**lub1, Ubiquitin homeostasis protein lub1, Schizosaccharomyces pombe [O94289]**

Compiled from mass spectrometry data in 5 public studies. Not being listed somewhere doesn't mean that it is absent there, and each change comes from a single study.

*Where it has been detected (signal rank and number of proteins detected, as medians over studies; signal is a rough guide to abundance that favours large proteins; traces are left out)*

cultured cells | no. 1400 of 2400 (3 studies, 780 to 1500)

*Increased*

Schizosaccharomyces pombe whole-cell lysates; phosphate-free medium for 4 h vs before starvation: 1.4×
Schizosaccharomyces pombe whole-cell lysates; phosphate-free medium for 8 h vs before starvation: 1.7×
Schizosaccharomyces pombe whole-cell lysates; phosphate-free medium for 12 h vs before starvation: 1.8×
Schizosaccharomyces pombe whole-cell lysates; phosphate-free medium for 24 h vs before starvation: 2.1×
culture medium of Schizosaccharomyces pombe cells grown in defined synthetic medium for 12 h; phosphate starvation for 12 h vs phosphate-replete medium: 1.9× (n=3)